== Escherichia coli Sensor histidine kinase DcuS (dcuS) [P0AEC8] ==

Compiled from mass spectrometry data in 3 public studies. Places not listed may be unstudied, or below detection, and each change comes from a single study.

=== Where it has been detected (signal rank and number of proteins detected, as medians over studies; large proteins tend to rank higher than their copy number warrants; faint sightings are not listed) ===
cultured cells (Escherichia coli with Escherichia virus T7)  #1700 of 2700 (1 study)

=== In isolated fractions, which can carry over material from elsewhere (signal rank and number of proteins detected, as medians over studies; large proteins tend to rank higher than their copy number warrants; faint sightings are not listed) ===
cultured cells, membrane vesicles, gradient fraction 3  #310 of 1600 (1 study)
cultured cells, membrane vesicles, gradient fraction 4  #350 of 2000 (1 study)
cultured cells, membrane vesicles, gradient fraction 2  #220 of 760 (1 study)
cultured cells, membrane vesicles, gradient fraction 5  #410 of 2000 (1 study)
cultured cells, membrane vesicles, gradient fraction 6  #520 of 2000 (1 study)

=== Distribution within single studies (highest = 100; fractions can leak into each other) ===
fractions of cultured cells: membrane vesicles, gradient fraction 4 100, membrane vesicles, gradient fraction 3 95, membrane vesicles, gradient fraction 5 77, membrane vesicles, gradient fraction 2 66, down to membrane vesicles 27

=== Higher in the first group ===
5x rnpA49 amplification vs rnpA49 parent, both at 30 C — Escherichia coli K-12 MG1655 cultures — 1.3× (n=2)
5x rnpA49 amplification vs rnpA49 parent, both at 40 C — Escherichia coli K-12 MG1655 cultures — 1.5× (n=2)